**S-Methylmethionine**

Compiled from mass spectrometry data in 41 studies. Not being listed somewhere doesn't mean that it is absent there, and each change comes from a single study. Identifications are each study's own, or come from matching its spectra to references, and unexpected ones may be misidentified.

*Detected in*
  blood plasma (Homo sapiens) — 9 studies
  blood plasma (Mus musculus) — 4 studies
  blood serum (Homo sapiens) — 3 studies
  liver (Mus musculus) — 3 studies
  skeletal muscle (Bos taurus) — 2 studies
  urine (Homo sapiens) — 2 studies
  seedling (Arabidopsis thaliana) — 1 study
  plant tissue (Astragalus membranaceus) — 1 study
  plant tissue (Bassia scoparia) — 1 study
  plant tissue (Begonia cucullata) — 1 study
  edible part (Beta vulgaris) — 1 study
  edible part (Capsicum annuum) — 1 study
  mixed tissues (Carica papaya) — 1 study
  several tissues (Coriandrum sativum) — 1 study
  edible part (Fragaria x ananassa) — 1 study
  latex (Hevea brasiliensis) — 1 study
  blood serum (Homo sapiens with Plasmodium falciparum) — 1 study
  feces (Homo sapiens) — 1 study
  T cells (Homo sapiens) — 1 study
  lettuce (Lactuca sativa) — 1 study
  edible part (Lactuca sativa) — 1 study
  several tissues (Marchantia polymorpha) — 1 study
  silage (Medicago sativa) — 1 study
  small intestine contents (Mus musculus) — 1 study
  blood plasma (Mus musculus with Plasmodium chabaudi) — 1 study
  blood serum (Mus musculus) — 1 study
  gastrocnemius muscle (Mus musculus) — 1 study
  edible part (Musa acuminata) — 1 study
  leaf (Nicotiana benthamiana) — 1 study
  edible part (Ocimum basilicum) — 1 study
  whole plant tissues (Physcomitrium patens) — 1 study
  leaf (Piper methysticum) — 1 study
  stem (Piper methysticum) — 1 study
  blood serum (Rattus norvegicus) — 1 study
  right ventricle (Rattus norvegicus) — 1 study
  blood plasma (Rattus norvegicus) — 1 study
  mixed tissues (Sagittaria trifolia) — 1 study
  plant tissue (Selaginella moellendorffii) — 1 study
  plant tissue (Sesbania cannabina) — 1 study
  fruit core (Solanum lycopersicum) — 1 study
  fruit placenta (Solanum lycopersicum) — 1 study
  seed (Solanum lycopersicum) — 1 study
  tomato (Solanum lycopersicum) — 1 study
  edible part (Solanum lycopersicum) — 1 study
  edible part (Spinacia oleracea) — 1 study
  midgut contents (Spodoptera frugiperda) — 1 study
  whole plant (Taraxacum mongolicum) — 1 study
  kernel (Zea mays) — 1 study
  several tissues (Zea mays) — 1 study
  edible part (Zea mays) — 1 study

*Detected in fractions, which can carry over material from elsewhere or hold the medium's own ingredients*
  egg, polar extract (Apis mellifera) — 1 study
  root exudate (Avena barbata) — 1 study

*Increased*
  7 days hindlimb immobilization vs control — plasma of 11-week-old male C57BL/6J mice — 2.1x (n=4)
  gallstone disease with Liver-Gallbladder Damp-Heat syndrome vs healthy — serum of adult humans with gallstone disease vs serum of adult humans — 2.1x (n=28)
  SC144 vs vehicle, both in monocrotaline rats — right ventricular free wall of adult male rats — 4x (n=10)
  acc1-5 mutant vs wild type — 12-day-old Arabidopsis thaliana Col-0 seedlings — 4.5x (n=7)
  pasture-finished vs grain-finished — cooked pectoralis profundus muscle of Black Angus cattle — 1.7x (n=18)

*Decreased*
  during COVID-19 vs before COVID-19 diagnosis — plasma of patients with COVID-19 — 1.5x (n=86)
  3 h after moderate-intensity exercise vs before exercise — blood plasma of untrained adult men in the moderate-intensity exercise arm — 2.1x (n=9)
  immediately after sprint-interval exercise vs before exercise — blood plasma of untrained adult men in the sprint-interval exercise arm — 1.6x (n=10)
  3 h after sprint-interval exercise vs before exercise — blood plasma of untrained adult men in the sprint-interval exercise arm — 1.9x (n=10)
  Plasmodium falciparum malaria vs before infection — serum of children — 1.9x (n=99)
  mid-June vs mid-May collection — eggs laid by honey bee queens in field colonies of apiary 2 — 2.6x (n=9)
  monocrotaline with vehicle vs control — right ventricular free wall of adult male rats — 3.7x (n=10)